Protein NipSnap homolog 2 (GBAS), Homo sapiens

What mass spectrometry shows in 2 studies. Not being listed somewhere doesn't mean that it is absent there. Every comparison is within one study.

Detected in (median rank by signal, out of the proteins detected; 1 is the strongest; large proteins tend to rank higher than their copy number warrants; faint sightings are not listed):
* JSQ-3 cells	no. 1700 of 3300 (1 study)
* SCC61 cells	no. 1800 of 3300 (1 study)
* SQ20B cells	no. 2200 of 3200 (1 study)

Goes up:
* day 59 duct-like organoids vs day 13 pancreatic progenitors — pancreatic cells differentiated in vitro from human embryonic stem cell line HUES8 — 1.7x (n=3)